## Protein abundance in human HEK293T cells measured with a 5-minute DIA gradient [1-484 of 3873]

HEK293T is a human embryonic kidney-derived cell line that carries the SV40 large T antigen and is widely used for protein expression and transfection work. Whole-cell digests were analysed with an ultrafast workflow: a 5-minute liquid chromatography gradient coupled to a quadrupole-Orbitrap mass spectrometer in data-independent acquisition mode, quantified without labels. The aim was to test how much of the proteome such a short run can capture for high-throughput screening.

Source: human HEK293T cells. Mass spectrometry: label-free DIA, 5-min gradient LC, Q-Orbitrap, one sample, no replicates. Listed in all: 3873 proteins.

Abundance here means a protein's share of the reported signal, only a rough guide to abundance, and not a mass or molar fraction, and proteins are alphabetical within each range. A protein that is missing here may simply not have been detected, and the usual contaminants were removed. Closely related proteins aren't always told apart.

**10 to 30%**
* H4C1 [P62805]

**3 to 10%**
* ACTB/ACTG1 [P60709]

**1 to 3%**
* HNRNPA2B1 [P22626]
* HNRNPK [P61978]
* HSP90AB1 [P08238]
* HSPA8 [P11142]
* NPM1 [P06748]
* TUBA1C [Q9BQE3]
* TUBB [P07437]

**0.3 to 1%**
* ALDOA [P04075]
* ENO1 [P06733]
* GAPDH [P04406]
* GSTP1 [P09211]
* HNRNPA1 [P09651]
* HNRNPD [Q14103]
* HNRNPU [Q00839]
* HSPD1 [P10809]
* LAMP2 [P13473]
* MDH2 [P40926]
* PCBP2 [Q15366]
* PFN1 [P07737]
* PKM [P14618]
* RPL18 [Q07020]
* RPS14 [P62263]
* RPS7 [P62081]
* SNRPE [P62304]
* STIP1 [P31948]
* STMN1 [P16949]
* TPI1 [P60174]
* TUBB6 [Q9BUF5]
* YWHAE [P62258]

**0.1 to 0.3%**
* ACLY [P53396]
* AGK [Q53H12]
* AHCY [P23526]
* AIFM1 [O95831]
* APRT [P07741]
* ATP5F1A [P25705]
* ATP5F1B [P06576]
* BLMH [Q13867]
* CAND1 [Q86VP6]
* CANX [P27824]
* CBX3 [Q13185]
* CCT3 [P49368]
* CCT4 [P50991]
* CCT8 [P50990]
* CFL1 [P23528]
* CKB [P12277]
* CLUH [O75153]
* CSTB [P04080]
* DDT [P30046]
* DDX17 [Q92841]
* DDX39B [Q13838]
* DEK [P35659]
* DHX9 [Q08211]
* EEF1B2 [P24534]
* EEF2 [P13639]
* EIF5A [P63241]
* FASN [P49327]
* FLNA [P21333]
* FUBP1 [Q96AE4]
* FUS [P35637]
* GNB1 [P62873]
* GPI [P06744]
* HDAC2 [Q92769]
* HMGB1 [P09429]
* HNRNPA3 [P51991]
* HNRNPAB [Q99729]
* HNRNPDL [O14979]
* HNRNPH1 [P31943]
* HNRNPM [P52272]
* HPRT1 [P00492]
* HSPA1A/HSPA1B [P0DMV8]
* HSPA5 [P11021]
* HSPA9 [P38646]
* HSPE1 [P61604]
* IGF2BP1 [Q9NZI8]
* ILF2 [Q12905]
* ILF3 [Q12906]
* KHSRP [Q92945]
* MDH1 [P40925]
* NANS [Q9NR45]
* NME1 [P15531]
* P4HB [P07237]
* PA2G4 [Q9UQ80]
* PARP1 [P09874]
* PCNA [P12004]
* PDIA6 [Q15084]
* PGAM1 [P18669]
* PGK1 [P00558]
* PGRMC1 [O00264]
* PHGDH [O43175]
* PIK3C2A [O00443]
* PLS3 [P13797]
* PRDX5 [P30044]
* PRDX6 [P30041]
* PRKCSH [P14314]
* PRKDC [P78527]
* PRMT1 [Q99873]
* PRRC1 [Q96M27]
* PSAT1 [Q9Y617]
* PTBP1 [P26599]
* PYGB [P11216]
* RAB1B [Q9H0U4]
* RACK1 [P63244]
* RAN [P62826]
* RBMX [P38159]
* RPL11 [P62913]
* RPL13A [P40429]
* RPL23 [P62829]
* RPL30 [P62888]
* RPN1 [P04843]
* RPS2 [P15880]
* RPS3 [P23396]
* RPSA [P08865]
* SEC16A [O15027]
* SNRPGP15/SNRPG [A8MWD9]
* SNU13 [P55769]
* SSB [P05455]
* ST13 [P50502]
* STOML2 [Q9UJZ1]
* SUB1 [P53999]
* TKT [P29401]
* TMPO [P42166]
* TOP2A [P11388]
* TRAP1 [Q12931]
* TUBA3C/TUBA3D/TUBA3E/… [P0DPH7]
* UBA1 [P22314]
* USP10 [Q14694]
* VDAC1 [P21796]
* VDAC2 [P45880]
* VIM [P08670]
* XRCC5 [P13010]
* XRCC6 [P12956]
* YWHAB [P31946]
* YWHAQ [P27348]
* YWHAZ [P63104]

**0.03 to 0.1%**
* AARS1 [P49588]
* ACAT1 [P24752]
* ACO2 [Q99798]
* ACTL6A [O96019]
* ACTN4 [O43707]
* ACTR1B [P42025]
* ACTR2 [P61160]
* AHNAK2 [Q8IVF2]
* AHSA1 [O95433]
* AIMP1 [Q12904]
* AIMP2 [Q13155]
* AK2 [P54819]
* ALDH7A1 [P49419]
* ALDOC [P09972]
* ANP32E [Q9BTT0]
* ANXA2 [P07355]
* AP2B1 [P63010]
* APEH [P13798]
* APEX1 [P27695]
* ARL6IP5 [O75915]
* ATAD3A [Q9NVI7]
* ATIC [P31939]
* ATP1A1 [P05023]
* ATP2A2 [P16615]
* ATP5F1C [P36542]
* ATP5ME [P56385]
* ATP5MF [P56134]
* ATXN2L [Q8WWM7]
* BANF1 [O75531]
* BLVRA [P53004]
* BLVRB [P30043]
* C1QBP [Q07021]
* CA2 [P00918]
* CACYBP [Q9HB71]
* CALR [P27797]
* CALU [O43852]
* CAMLG [P49069]
* CAPRIN1 [Q14444]
* CAPZA1 [P52907]
* CAPZB [P47756]
* CARS1 [P49589]
* CBR1 [P16152]
* CCT2 [P78371]
* CCT7 [Q99832]
* CDC42 [P60953]
* CDK1 [P06493]
* CKAP4 [Q07065]
* CKAP5 [Q14008]
* CLNS1A [P54105]
* CLTC [Q00610]
* CMAS [Q8NFW8]
* COPB1 [P53618]
* COPB2 [P35606]
* COX6B1 [P14854]
* CPSF6 [Q16630]
* CRAT [P43155]
* CRKL [P46109]
* CSE1L [P55060]
* CTH [P32929]
* CTTN [Q14247]
* CYB5B [O43169]
* DARS1 [P14868]
* DARS2 [Q6PI48]
* DBI [P07108]
* DCTPP1 [Q9H773]
* DDB1 [Q16531]
* DDOST [P39656]
* DDX1 [Q92499]
* DDX39A [O00148]
* DDX3X [O00571]
* DDX5 [P17844]
* DENR [O43583]
* DHX15 [O43143]
* DIS3 [Q9Y2L1]
* DKC1 [O60832]
* DLAT [P10515]
* DLD [P09622]
* DYNC1H1 [Q14204]
* ECHS1 [P30084]
* EEF1A1/EEF1A1P5 [P68104]
* EEF1D [P29692]
* EEF1G [P26641]
* EIF3A [Q14152]
* EIF3F [O00303]
* EIF4A1 [P60842]
* EIF4A3 [P38919]
* EIF4G1 [Q04637]
* EIF4H [Q15056]
* ELAVL1 [Q15717]
* ENSA [O43768]
* EPRS1 [P07814]
* ERP29 [P30040]
* ESD [P10768]
* ETFA [P13804]
* ETFB [P38117]
* EWSR1 [Q01844]
* FAH [P16930]
* FHL1 [Q13642]
* FKBP10 [Q96AY3]
* FKBP1A [P62942]
* GANAB [Q14697]
* GARS1 [P41250]
* GART [P22102]
* GDI1 [P31150]
* GDI2 [P50395]
* GGH [Q92820]
* GLOD4 [Q9HC38]
* GOT2 [P00505]
* GSS [P48637]
* GSTO1 [P78417]
* H1-10 [Q92522]
* HADH [Q16836]
* HADHA [P40939]
* HADHB [P55084]
* HAUS5 [O94927]
* HBS1L [Q9Y450]
* HDGF [P51858]
* HEXA [P06865]
* HEXB [P07686]
* HINT1 [P49773]
* HNRNPA0 [Q13151]
* HNRNPC [P07910]
* HNRNPH2 [P55795]
* HNRNPR [O43390]
* HNRNPUL1 [Q9BUJ2]
* HSD17B10 [Q99714]
* HSP90AA1 [P07900]
* HSP90B1 [P14625]
* HSPA4 [P34932]
* HSPH1 [Q92598]
* HYOU1 [Q9Y4L1]
* IARS1 [P41252]
* IDH3A [P50213]
* ILVBL [A1L0T0]
* IMPDH2 [P12268]
* IPO5 [O00410]
* IPO9 [Q96P70]
* JPT2 [Q9H910]
* KARS1 [Q15046]
* KCTD12 [Q96CX2]
* KPNA2 [P52292]
* KPNA3 [O00505]
* KPNB1 [Q14974]
* KRT18 [P05783]
* LDHB [P07195]
* LMNA [P02545]
* LMNB2 [Q03252]
* LRPPRC [P42704]
* LRRC59 [Q96AG4]
* LTA4H [P09960]
* LUC7L2 [Q9Y383]
* MAP4 [P27816]
* MAPRE1 [Q15691]
* MAT2A [P31153]
* MATR3 [P43243]
* MCM2 [P49736]
* MCM3 [P25205]
* MCM4 [P33991]
* MCM5 [P33992]
* MCM6 [Q14566]
* MCM7 [P33993]
* MDC1 [Q14676]
* MKI67 [P46013]
* MRPS7 [Q9Y2R9]
* MTA1 [Q13330]
* MTA2 [O94776]
* MTHFD1 [P11586]
* MYBBP1A [Q9BQG0]
* MYH10 [P35580]
* MYH9 [P35579]
* NACA [E9PAV3]
* NAMPT [P43490]
* NAPA [P54920]
* NARS1 [O43776]
* NASP [P49321]
* NAXE [Q8NCW5]
* NDUFS2 [O75306]
* NDUFS3 [O75489]
* NDUFV2 [P19404]
* NONO [Q15233]
* NOP56 [O00567]
* NOP58 [Q9Y2X3]
* NOS1AP [O75052]
* NPEPPS [P55786]
* NRAS [P01111]
* NSDHL [Q15738]
* NSUN2 [Q08J23]
* NUP155 [O75694]
* NUP210 [Q8TEM1]
* NUP93 [Q8N1F7]
* OAT [P04181]
* OXCT1 [P55809]
* PAICS [P22234]
* PARK7 [Q99497]
* PCBP1 [Q15365]
* PCYOX1 [Q9UHG3]
* PDCD5 [O14737]
* PDHA1 [P08559]
* PDIA3 [P30101]
* PDIA4 [P13667]
* PEF1 [Q9UBV8]
* PELP1 [Q8IZL8]
* PFKM [P08237]
* PGAM5 [Q96HS1]
* PGLS [O95336]
* PHB1 [P35232]
* PIN1 [Q13526]
* POLD1 [P28340]
* POLR2C [P19387]
* PPAT [Q06203]
* PPIA [P62937]
* PPIB [P23284]
* PPM1F [P49593]
* PPP1CB [P62140]
* PPP2R1A [P30153]
* PREP [P48147]
* PRPF19 [Q9UMS4]
* PRPF8 [Q6P2Q9]
* PRPS2 [P11908]
* PSMA2 [P25787]
* PSMA5 [P28066]
* PSMA6 [P60900]
* PSMA7 [O14818]
* PSMB1 [P20618]
* PSMB2 [P49721]
* PSMB4 [P28070]
* PSMC1 [P62191]
* PSMC5 [P62195]
* PSMD1 [Q99460]
* PSMD11 [O00231]
* PSMD12 [O00232]
* PSMD14 [O00487]
* PSMD2 [Q13200]
* PTGES3 [Q15185]
* PYCR1 [P32322]
* QKI [Q96PU8]
* RAB35 [Q15286]
* RAB6A [P20340]
* RAB7A [P51149]
* RAD23B [P54727]
* RANBP1 [P43487]
* RARS1 [P54136]
* RBBP4 [Q09028]
* RBBP7 [Q16576]
* RBM12 [Q9NTZ6]
* RBM8A [Q9Y5S9]
* RCC1 [P18754]
* RCC2 [Q9P258]
* RCN1 [Q15293]
* RDX [P35241]
* RNPS1 [Q15287]
* RPA1 [P27694]
* RPA2 [P15927]
* RPA3 [P35244]
* RPL10A [P62906]
* RPL12 [P30050]
* RPL27 [P61353]
* RPL32 [P62910]
* RPL5 [P46777]
* RPL7A [P62424]
* RPL8 [P62917]
* RPLP0 [P05388]
* RPS10 [P46783]
* RPS15 [P62841]
* RPS17 [P08708]
* RPS4X [P62701]
* RPS8 [P62241]
* RRP12 [Q5JTH9]
* RRS1 [Q15050]
* RTRAF [Q9Y224]
* RUVBL1 [Q9Y265]
* RUVBL2 [Q9Y230]
* SAFB2 [Q14151]
* SAR1A [Q9NR31]
* SARS1 [P49591]
* SCAF8 [Q9UPN6]
* SCML2 [Q9UQR0]
* SDHB [P21912]
* SERBP1 [Q8NC51]
* SERPINH1 [P50454]
* SETSIP/SET [P0DME0]
* SF3B1 [O75533]
* SF3B2 [Q13435]
* SF3B3 [Q15393]
* SFPQ [P23246]
* SFXN1 [Q9H9B4]
* SH3GL2 [Q99962]
* SHMT2 [P34897]
* SLC1A5 [Q15758]
* SLC25A11 [Q02978]
* SLC25A13 [Q9UJS0]
* SLC25A24 [Q6NUK1]
* SLC3A2 [P08195]
* SMARCB1 [Q12824]
* SND1 [Q7KZF4]
* SNRNP200 [O75643]
* SNRNP70 [P08621]
* SNRPA1 [P09661]
* SRP9 [P49458]
* SRRM2 [Q9UQ35]
* SRSF11 [Q05519]
* SSR4 [P51571]
* SSRP1 [Q08945]
* STT3B [Q8TCJ2]
* SUPT16H [Q9Y5B9]
* SURF4 [O15260]
* SYNCRIP [O60506]
* TAB1 [Q15750]
* TAGLN2 [P37802]
* TALDO1 [P37837]
* TARDBP [Q13148]
* TARS1 [P26639]
* TCEA1 [P23193]
* TCP1 [P17987]
* TFAM [Q00059]
* THRAP3 [Q9Y2W1]
* TLN1 [Q9Y490]
* TOMM22 [Q9NS69]
* TOMM40 [O96008]
* TOP1 [P11387]
* TOP2B [Q02880]
* TP53 [P04637]
* TRIM28 [Q13263]
* TSN [Q15631]
* TTLL12 [Q14166]
* TUFM [P49411]
* TXN [P10599]
* UBA2 [Q9UBT2]
* UBA6 [A0AVT1]
* UBE2I [P63279]
* UBE2K [P61086]
* UBE2M [P61081]
* UBE2N [P61088]
* UBFD1 [O14562]
* UFD1 [Q92890]
* UGDH [O60701]
* UQCRC2 [P22695]
* USP5 [P45974]
* VAT1 [Q99536]
* VCP [P55072]
* VDAC3 [Q9Y277]
* VPS26A [O75436]
* WDR36 [Q8NI36]
* XPO1 [O14980]
* XPOT [O43592]
* YARS1 [P54577]
* ZWILCH [Q9H900]
* ZYX [Q15942]

The most abundant proteins are the usual core of a proliferating cell line: histone H4, cytoplasmic actin, tubulins, heat shock proteins, glycolytic enzymes such as enolase, GAPDH and aldolase, and many heterogeneous nuclear ribonucleoproteins. Because the gradient is so short, low-abundance proteins such as kinases and transcription factors are less well covered than in longer runs.